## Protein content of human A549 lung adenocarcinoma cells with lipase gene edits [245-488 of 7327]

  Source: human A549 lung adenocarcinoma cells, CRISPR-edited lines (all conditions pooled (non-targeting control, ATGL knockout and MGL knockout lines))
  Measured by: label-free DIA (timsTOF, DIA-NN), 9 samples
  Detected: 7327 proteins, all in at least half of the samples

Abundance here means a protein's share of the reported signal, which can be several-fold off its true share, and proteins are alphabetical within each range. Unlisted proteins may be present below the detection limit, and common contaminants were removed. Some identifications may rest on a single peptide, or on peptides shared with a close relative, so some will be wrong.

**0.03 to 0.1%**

| Gene | Protein id | Protein name |
| --- | --- | --- |
| AARS1 | P49588 | Alanine--tRNA ligase, cytoplasmic |
| ACP1 | P24666 | Low molecular weight phosphotyrosine protein phosphatase |
| ACTR2 | P61160 | Actin-related protein 2 |
| ACTR3 | P61158 | Actin-related protein 3 |
| AHNAK2 | Q8IVF2 | Protein AHNAK2 |
| AHSA1 | O95433 | Activator of 90 kDa heat shock protein ATPase homolog 1 |
| AK2 | P54819 | Adenylate kinase 2, mitochondrial |
| ALDH3A2 | P51648 | Aldehyde dehydrogenase family 3 member A2 |
| ALDOC | P09972 | Fructose-bisphosphate aldolase C |
| ANP32A | P39687 | Acidic leucine-rich nuclear phosphoprotein 32 family member A |
| ANXA11 | P50995 | Annexin A11 |
| ANXA3 | P12429 | Annexin A3 |
| AP2B1 | P63010 | AP-2 complex subunit beta |
| APEX1 | P27695 | DNA repair nuclease/redox regulator APEX1 |
| APMAP | Q9HDC9 | Adipocyte plasma membrane-associated protein |
| APOE | P02649 | Apolipoprotein E |
| APRT | P07741 | Adenine phosphoribosyltransferase |
| ARF1 | P84077 | ADP-ribosylation factor 1 |
| ARPC3 | O15145 | Actin-related protein 2/3 complex subunit 3 |
| ARPC4 | P59998 | Actin-related protein 2/3 complex subunit 4 |
| ARPC5 | O15511 | Actin-related protein 2/3 complex subunit 5 |
| ATIC | P31939 | Bifunctional purine biosynthesis protein ATIC |
| ATP1A1 | P05023 | Sodium/potassium-transporting ATPase subunit alpha-1 |
| ATP1B1 | P05026 | Sodium/potassium-transporting ATPase subunit beta-1 |
| ATP5F1D | P30049 | ATP synthase F(1) complex subunit delta, mitochondrial |
| BCAP31 | P51572 | B-cell receptor-associated protein 31 |
| BOLA2 | Q9H3K6 | BolA-like protein 2 |
| BSG | P35613 | Basigin |
| C1QBP | Q07021 | Complement component 1 Q subcomponent-binding protein, mitochondrial |
| CALU | O43852 | Calumenin |
| CAND1 | Q86VP6 | Cullin-associated NEDD8-dissociated protein 1 |
| CANX | P27824 | Calnexin |
| CAP1 | Q01518 | Adenylyl cyclase-associated protein 1 |
| CAPZA1 | P52907 | F-actin-capping protein subunit alpha-1 |
| CAPZB | P47756 | F-actin-capping protein subunit beta |
| CAST | P20810 | Calpastatin |
| CBR1 | P16152 | Carbonyl reductase [NADPH] 1 |
| CCT6A | P40227 | T-complex protein 1 subunit zeta |
| CCT7 | Q99832 | T-complex protein 1 subunit eta |
| CD44 | P16070 | CD44 antigen |
| CDC42 | P60953 | Cell division control protein 42 homolog |
| CHCHD2 | Q9Y6H1 | Coiled-coil-helix-coiled-coil-helix domain-containing protein 2 |
| CKAP4 | Q07065 | Cytoskeleton-associated protein 4 |
| CLTA | P09496 | Clathrin light chain A |
| CNPY2 | Q9Y2B0 | Protein canopy homolog 2 |
| COTL1 | Q14019 | Coactosin-like protein |
| COX5A | P20674 | Cytochrome c oxidase subunit 5A, mitochondrial |
| COX5B | P10606 | Cytochrome c oxidase subunit 5B, mitochondrial |
| CPNE3 | O75131 | Copine-3 |
| CS | O75390 | Citrate synthase, mitochondrial |
| CSE1L | P55060 | Exportin-2 |
| CSRP1 | P21291 | Cysteine and glycine-rich protein 1 |
| CTTN | Q14247 | Src substrate cortactin |
| DAD1 | P61803 | Dolichyl-diphosphooligosaccharide--protein glycosyltransferase subunit DAD1 |
| DARS1 | P14868 | Aspartate--tRNA ligase, cytoplasmic |
| DDOST | P39656 | Dolichyl-diphosphooligosaccharide--protein glycosyltransferase 48 kDa subunit |
| DDX1 | Q92499 | ATP-dependent RNA helicase DDX1 |
| DDX21 | Q9NR30 | Nucleolar RNA helicase 2 |
| DDX39B | Q13838 | Spliceosome RNA helicase DDX39B |
| DDX3X | O00571 | ATP-dependent RNA helicase DDX3X |
| DHX15 | O43143 | ATP-dependent RNA helicase DHX15 |
| DPYSL2 | Q16555 | Dihydropyrimidinase-related protein 2 |
| DTYMK | P23919 | Thymidylate kinase |
| DUT | P33316 | Deoxyuridine 5'-triphosphate nucleotidohydrolase, mitochondrial |
| DYNC1H1 | Q14204 | Cytoplasmic dynein 1 heavy chain 1 |
| DYNLRB1 | Q9NP97 | Dynein light chain roadblock-type 1 |
| ECH1 | Q13011 | Delta(3,5)-Delta(2,4)-dienoyl-CoA isomerase, mitochondrial |
| EIF2S1 | P05198 | Eukaryotic translation initiation factor 2 subunit 1 |
| EIF2S3 | P41091 | Eukaryotic translation initiation factor 2 subunit 3 |
| EIF3A | Q14152 | Eukaryotic translation initiation factor 3 subunit A |
| EIF3C | Q99613 | Eukaryotic translation initiation factor 3 subunit C |
| EIF3E | P60228 | Eukaryotic translation initiation factor 3 subunit E |
| EIF3H | O15372 | Eukaryotic translation initiation factor 3 subunit H |
| EIF3K | Q9UBQ5 | Eukaryotic translation initiation factor 3 subunit K |
| EIF4G1 | Q04637 | Eukaryotic translation initiation factor 4 gamma 1 |
| EIF5 | P55010 | Eukaryotic translation initiation factor 5 |
| EML4 | Q9HC35 | Echinoderm microtubule-associated protein-like 4 |
| EPRS1 | P07814 | Bifunctional glutamate/proline--tRNA ligase |
| ERP29 | P30040 | Endoplasmic reticulum resident protein 29 |
| EWSR1 | Q01844 | RNA-binding protein EWS |
| FKBP3 | Q00688 | Peptidyl-prolyl cis-trans isomerase FKBP3 |
| FKBP4 | Q02790 | Peptidyl-prolyl cis-trans isomerase FKBP4 |
| FSCN1 | Q16658 | Fascin |
| FXR1 | P51114 | RNA-binding protein FXR1 |
| GANAB | Q14697 | Neutral alpha-glucosidase AB |
| GLOD4 | Q9HC38 | Glyoxalase domain-containing protein 4 |
| GMPS | P49915 | GMP synthase [glutamine-hydrolyzing] |
| GOT2 | P00505 | Aspartate aminotransferase, mitochondrial |
| GSTO1 | P78417 | Glutathione S-transferase omega-1 |
| H2AC20/H2AC18 | Q16777 | Histone H2A type 2-C |
| HADHA | P40939 | Trifunctional enzyme subunit alpha, mitochondrial |
| HADHB | P55084 | Trifunctional enzyme subunit beta, mitochondrial |
| HDGF | P51858 | Hepatoma-derived growth factor |
| HMGB3 | O15347 | High mobility group protein B3 |
| HNRNPDL | O14979 | Heterogeneous nuclear ribonucleoprotein D-like |
| HNRNPF | P52597 | Heterogeneous nuclear ribonucleoprotein F |
| HNRNPM | P52272 | Heterogeneous nuclear ribonucleoprotein M |
| HNRNPR | O43390 | Heterogeneous nuclear ribonucleoprotein R |
| HPRT1 | P00492 | Hypoxanthine-guanine phosphoribosyltransferase |
| HSPA2 | P54652 | Heat shock-related 70 kDa protein 2 |
| HSPA4 | P34932 | Heat shock 70 kDa protein 4 |
| IGF2BP1 | Q9NZI8 | Insulin-like growth factor 2 mRNA-binding protein 1 |
| ILF2 | Q12905 | Interleukin enhancer-binding factor 2 |
| ILF3 | Q12906 | Interleukin enhancer-binding factor 3 |
| IMMT | Q16891 | MICOS complex subunit MIC60 |
| IQGAP1 | P46940 | Ras GTPase-activating-like protein IQGAP1 |
| ITGB1 | P05556 | Integrin beta-1 |
| JPT2 | Q9H910 | Jupiter microtubule associated homolog 2 |
| KHSRP | Q92945 | Far upstream element-binding protein 2 |
| KPNA2 | P52292 | Importin subunit alpha-1 |
| KYNU | Q16719 | Kynureninase |
| LARP1 | Q6PKG0 | La-related protein 1 |
| LASP1 | Q14847 | LIM and SH3 domain protein 1 |
| LBR | Q14739 | Delta(14)-sterol reductase LBR |
| LMNB1 | P20700 | Lamin-B1 |
| LRPPRC | P42704 | Leucine-rich PPR motif-containing protein, mitochondrial |
| MAP1B | P46821 | Microtubule-associated protein 1B |
| MAP4 | P27816 | Microtubule-associated protein 4 |
| MAT2A | P31153 | S-adenosylmethionine synthase isoform type-2 |
| MATR3 | P43243 | Matrin-3 |
| MGST2 | Q99735 | Microsomal glutathione S-transferase 2 |
| MVP | Q14764 | Major vault protein |
| MYL12A | P19105 | Myosin regulatory light chain 12A |
| MYOF | Q9NZM1 | Myoferlin |
| NACA | E9PAV3 | Nascent polypeptide-associated complex subunit alpha, muscle-specific form |
| NAMPT | P43490 | Nicotinamide phosphoribosyltransferase |
| NAP1L1 | P55209 | Nucleosome assembly protein 1-like 1 |
| NONO | Q15233 | Non-POU domain-containing octamer-binding protein |
| NOP2 | P46087 | 28S rRNA (cytosine(4447)-C(5))-methyltransferase |
| NUDC | Q9Y266 | Nuclear migration protein nudC |
| NUP93 | Q8N1F7 | Nuclear pore complex protein Nup93 |
| NUS1 | Q96E22 | Dehydrodolichyl diphosphate synthase complex subunit NUS1 |
| NUTF2 | P61970 | Nuclear transport factor 2 |
| PABPC1 | P11940 | Polyadenylate-binding protein 1 |
| PAFAH1B1 | P43034 | Platelet-activating factor acetylhydrolase IB subunit beta |
| PAICS | P22234 | Bifunctional phosphoribosylaminoimidazole carboxylase/phosphoribosylaminoimidazole succinocarboxamide synthetase |
| PCBD1 | P61457 | Pterin-4-alpha-carbinolamine dehydratase |
| PDCD6IP | Q8WUM4 | Programmed cell death 6-interacting protein |
| PDIA6 | Q15084 | Protein disulfide-isomerase A6 |
| PFKP | Q01813 | ATP-dependent 6-phosphofructokinase, platelet type |
| PFN2 | P35080 | Profilin-2 |
| PGAM1 | P18669 | Phosphoglycerate mutase 1 |
| PGLS | O95336 | 6-phosphogluconolactonase |
| PGRMC1 | O00264 | Membrane-associated progesterone receptor component 1 |
| PHB2 | Q99623 | Prohibitin-2 |
| PLP2 | Q04941 | Proteolipid protein 2 |
| PLS3 | P13797 | Plastin-3 |
| PPA1 | Q15181 | Inorganic pyrophosphatase |
| PPM1G | O15355 | Protein phosphatase 1G |
| PPP2R1A | P30153 | Serine/threonine-protein phosphatase 2A 65 kDa regulatory subunit A alpha isoform |
| PRDX3 | P30048 | Thioredoxin-dependent peroxide reductase, mitochondrial |
| PRDX4 | Q13162 | Peroxiredoxin-4 |
| PSMA3 | P25788 | Proteasome subunit alpha type-3 |
| PSMA5 | P28066 | Proteasome subunit alpha type-5 |
| PSMA7 | O14818 | Proteasome subunit alpha type-7 |
| PSMB1 | P20618 | Proteasome subunit beta type-1 |
| PSMB6 | P28072 | Proteasome subunit beta type-6 |
| PSMC1 | P62191 | 26S proteasome regulatory subunit 4 |
| PSMC5 | P62195 | 26S proteasome regulatory subunit 8 |
| PSMC6 | P62333 | 26S proteasome regulatory subunit 10B |
| PSMD1 | Q99460 | 26S proteasome non-ATPase regulatory subunit 1 |
| PTBP1 | P26599 | Polypyrimidine tract-binding protein 1 |
| PTMS | P20962 | Parathymosin |
| PYGB | P11216 | Glycogen phosphorylase, brain form |
| RAB1A | P62820 | Ras-related protein Rab-1A |
| RAB33B | Q9H082 | Ras-related protein Rab-33B |
| RAB5C | P51148 | Ras-related protein Rab-5C |
| RAB7A | P51149 | Ras-related protein Rab-7a |
| RAP1B | P61224 | Ras-related protein Rap-1b |
| RARS1 | P54136 | Arginine--tRNA ligase, cytoplasmic |
| RBM14 | Q96PK6 | RNA-binding protein 14 |
| RBMX | P38159 | RNA-binding motif protein, X chromosome |
| RNH1 | P13489 | Ribonuclease inhibitor |
| RPL11 | P62913 | Large ribosomal subunit protein uL5 |
| RPL15 | P61313 | Large ribosomal subunit protein eL15 |
| RPL19 | P84098 | Large ribosomal subunit protein eL19 |
| RPL22 | P35268 | Large ribosomal subunit protein eL22 |
| RPL24 | P83731 | Large ribosomal subunit protein eL24 |
| RPL27A | P46776 | Large ribosomal subunit protein uL15 |
| RPL28 | P46779 | Large ribosomal subunit protein eL28 |
| RPL29 | P47914 | Large ribosomal subunit protein eL29 |
| RPL3 | P39023 | Large ribosomal subunit protein uL3 |
| RPL36 | Q9Y3U8 | Large ribosomal subunit protein eL36 |
| RPL36A | P83881 | Large ribosomal subunit protein eL42 |
| RPL5 | P46777 | Large ribosomal subunit protein uL18 |
| RPL9 | P32969 | Large ribosomal subunit protein uL6 |
| RPN1 | P04843 | Dolichyl-diphosphooligosaccharide--protein glycosyltransferase subunit 1 |
| RPS21 | P63220 | Small ribosomal subunit protein eS21 |
| RPS23 | P62266 | Small ribosomal subunit protein uS12 |
| RPS7 | P62081 | Small ribosomal subunit protein eS7 |
| RSL1D1 | O76021 | Ribosomal L1 domain-containing protein 1 |
| RUVBL1 | Q9Y265 | RuvB-like 1 |
| RUVBL2 | Q9Y230 | RuvB-like 2 |
| SEPTIN2 | Q15019 | Septin-2 |
| SEPTIN9 | Q9UHD8 | Septin-9 |
| SERBP1 | Q8NC51 | SERPINE1 mRNA-binding protein 1 |
| SET | Q01105 | Protein SET |
| SF3B3 | Q15393 | Splicing factor 3B subunit 3 |
| SFN | P31947 | 14-3-3 protein sigma |
| SFPQ | P23246 | Splicing factor, proline- and glutamine-rich |
| SHMT2 | P34897 | Serine hydroxymethyltransferase, mitochondrial |
| SLC1A5 | Q15758 | Neutral amino acid transporter B(0) |
| SLC2A1 | P11166 | Solute carrier family 2, facilitated glucose transporter member 1 |
| SLC7A5 | Q01650 | Large neutral amino acids transporter small subunit 1 |
| SLIRP | Q9GZT3 | SRA stem-loop-interacting RNA-binding protein, mitochondrial |
| SND1 | Q7KZF4 | Staphylococcal nuclease domain-containing protein 1 |
| SNRNP70 | P08621 | U1 small nuclear ribonucleoprotein 70 kDa |
| SOD1 | P00441 | Superoxide dismutase [Cu-Zn] |
| SPTAN1 | Q13813 | Spectrin alpha chain, non-erythrocytic 1 |
| SQSTM1 | Q13501 | Sequestosome-1 |
| SRI | P30626 | Sorcin |
| SRSF2 | Q01130 | Serine/arginine-rich splicing factor 2 |
| SRSF7 | Q16629 | Serine/arginine-rich splicing factor 7 |
| SRSF9 | Q13242 | Serine/arginine-rich splicing factor 9 |
| SSBP1 | Q04837 | Single-stranded DNA-binding protein, mitochondrial |
| SSRP1 | Q08945 | FACT complex subunit SSRP1 |
| ST13 | P50502 | Hsc70-interacting protein |
| STMN1 | P16949 | Stathmin |
| STOML2 | Q9UJZ1 | Stomatin-like protein 2, mitochondrial |
| TBCA | O75347 | Tubulin-specific chaperone A |
| TBCB | Q99426 | Tubulin-folding cofactor B |
| TLN1 | Q9Y490 | Talin-1 |
| TMOD2 | Q9NZR1 | Tropomodulin-2 |
| TMPO | P42166 | Lamina-associated polypeptide 2, isoform alpha |
| TMSB10 | P63313 | Thymosin beta-10 |
| TMX1 | Q9H3N1 | Thioredoxin-related transmembrane protein 1 |
| TOP1 | P11387 | DNA topoisomerase 1 |
| TPD52L2 | O43399 | Tumor protein D54 |
| TPM1 | P09493 | Tropomyosin alpha-1 chain |
| TRIM28 | Q13263 | Transcription intermediary factor 1-beta |
| TUBB6 | Q9BUF5 | Tubulin beta-6 chain |
| TXNRD1 | Q16881 | Thioredoxin reductase 1, cytoplasmic |
| U2AF1 | Q01081 | Splicing factor U2AF 35 kDa subunit |
| UBE2D3 | P61077 | Ubiquitin-conjugating enzyme E2 D3 |
| UBE2N | P61088 | Ubiquitin-conjugating enzyme E2 N |
| UBE2V2 | Q15819 | Ubiquitin-conjugating enzyme E2 variant 2 |
| UQCRC1 | P31930 | Cytochrome b-c1 complex subunit 1, mitochondrial |
| VPS35 | Q96QK1 | Vacuolar protein sorting-associated protein 35 |
| WDR1 | O75083 | WD repeat-containing protein 1 |
| XRCC5 | P13010 | X-ray repair cross-complementing protein 5 |
| XRCC6 | P12956 | X-ray repair cross-complementing protein 6 |
| YBX3 | P16989 | Y-box-binding protein 3 |
| YWHAB | P31946 | 14-3-3 protein beta/alpha |
| YWHAH | Q04917 | 14-3-3 protein eta |